## Aqueous humor proteins in human exfoliation syndrome compared with other glaucoma, at cataract surgery

In exfoliation syndrome, fibrillar extracellular aggregates are deposited on the lens and other structures in the front of the eye, and patients often go on to develop glaucoma. Aqueous humor was sampled during cataract surgery from patients with exfoliation, with or without glaucoma. These were compared with patients who had cataract and other glaucomas, mostly primary open-angle, without exfoliation.

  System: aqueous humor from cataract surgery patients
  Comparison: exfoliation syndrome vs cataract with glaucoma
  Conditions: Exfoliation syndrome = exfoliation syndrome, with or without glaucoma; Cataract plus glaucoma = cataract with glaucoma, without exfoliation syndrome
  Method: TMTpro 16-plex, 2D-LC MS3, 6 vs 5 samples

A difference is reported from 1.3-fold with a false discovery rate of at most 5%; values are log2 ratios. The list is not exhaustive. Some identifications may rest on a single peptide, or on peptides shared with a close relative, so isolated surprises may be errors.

Of 1109 proteins compared, 1 was higher and none lower in “Exfoliation syndrome” than in “Cataract plus glaucoma”.

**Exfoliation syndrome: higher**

| gene | accession | protein name | log2 ratio | same direction in | q |
| --- | --- | --- | --- | --- | --- |
| BGN | P21810 | Biglycan | +1.2 | 6/6 | 0.02 |

Biglycan, a small leucine-rich extracellular matrix proteoglycan that can be released from tissue matrix during stress or injury, is higher with exfoliation. It was not detected in lens capsule, so its source in the eye is unclear. Differences in a single immunoglobulin variable segment such as IGLV7-43 usually reflect the antibody repertoires of individual patients rather than the disease.